# Saccharomyces cerevisiae MED11 – Mediator of RNA polymerase II transcription subunit 11

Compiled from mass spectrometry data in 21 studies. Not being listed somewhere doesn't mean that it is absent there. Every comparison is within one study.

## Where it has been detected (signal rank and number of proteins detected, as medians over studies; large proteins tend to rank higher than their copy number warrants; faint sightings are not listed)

- cultured cells; #2100 of 3900 (19 studies, middle half 1700 to 2300)

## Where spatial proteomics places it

- nucleus; yeast cells

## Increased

- psr1 psr2 double deletion vs wild type [Saccharomyces cerevisiae P1 strain colonies grown 4 days on GMA medium]: 1.6x (n=3)
- spe1 deletion vs wild type, both under 6 h nitrogen starvation [Saccharomyces cerevisiae BY4741 yeast cells]: 2.1x (n=4)

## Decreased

- atg13 deletion vs wild type, both under nitrogen starvation [Saccharomyces cerevisiae W303-derived yeast cells]: 1.5x (n=3)